**Rattus norvegicus Rps6ka1 – Ribosomal protein S6 kinase alpha-1**

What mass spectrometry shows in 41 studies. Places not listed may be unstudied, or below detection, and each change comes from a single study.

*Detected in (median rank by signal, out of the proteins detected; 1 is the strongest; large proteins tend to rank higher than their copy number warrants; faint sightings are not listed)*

INS-1 832/13 cells | no. 400 of 3200 (1 study)
INS-1 cells | no. 740 of 5000 (1 study)
cerebellum molecular layer | no. 760 of 5100 (1 study)
NR8383 cells | no. 1200 of 6000 (1 study)
lateral septum | no. 1000 of 3800 (1 study)
lung | no. 1400 of 6400 (2 studies, 1200 to 1700)
cerebellar white matter | no. 1300 of 4900 (1 study)
heart primordium | no. 1700 of 7200 (1 study)
INS-1E cells | no. 1600 of 6300 (2 studies, 1100 to 2200)
PC12 cells | no. 910 of 1900 (1 study)
submandibular gland | no. 1500 of 4700 (1 study)
prostate | no. 1500 of 3900 (1 study)
skeletal muscle | no. 1000 of 1700 (1 study)
spleen | no. 1300 of 2600 (1 study)
spinal cord | no. 2000 of 5500 (4 studies, 1500 to 3200)
brain | no. 1800 of 3400 (4 studies, 1600 to 2200)
testis | no. 1700 of 2900 (1 study)
primitive heart tube | no. 2600 of 7100 (1 study)
kidney tubules | no. 2400 of 5900 (1 study)
hippocampus | no. 2900 of 8000 (3 studies, 2800 to 3200)
liver | no. 2000 of 3500 (8 studies, middle half 1700 to 2100)
glomerulus | no. 2800 of 6200 (1 study)
frontal cortex | no. 3000 of 5800 (2 studies, 2300 to 3700)
kidney | no. 2900 of 5100 (5 studies, 1300 to 4000)
thymus | no. 2700 of 3800 (1 study)
cultured neuronal cells | no. 3500 of 6300 (1 study)
neurointermediate lobe of pituitary | no. 4000 of 7400 (2 studies, 3900 to 4000)

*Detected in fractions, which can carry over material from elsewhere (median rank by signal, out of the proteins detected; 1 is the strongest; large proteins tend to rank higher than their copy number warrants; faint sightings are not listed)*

INS-1E cells, cytoplasm | no. 1100 of 6800 (1 study)
brain, synaptic vesicles | no. 770 of 3200 (1 study)

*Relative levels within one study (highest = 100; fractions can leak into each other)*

fractions of INS-1E cells: cytoplasm 100, whole 33, nucleus 8, membranes 3

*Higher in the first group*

neonatal rat ventricular myocytes in culture; Tbx18 transduction vs GFP transduction: 1.5x (n=5)

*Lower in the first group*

rat RCS chondrosarcoma cells; Torin1 vs untreated, wild type: 1.7x (n=4)

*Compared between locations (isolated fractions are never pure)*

Rattus norvegicus INS-1E cells; cytoplasm vs total lysate: 2.4x higher (n=3)
Rattus norvegicus INS-1E cells; membrane fraction vs total lysate: 14x lower (n=3)
Rattus norvegicus INS-1E cells; nucleus vs total lysate: 4.3x lower (n=3)
Rattus norvegicus; skeletal muscle vs heart: 2.9x higher (n=8, technical repeats)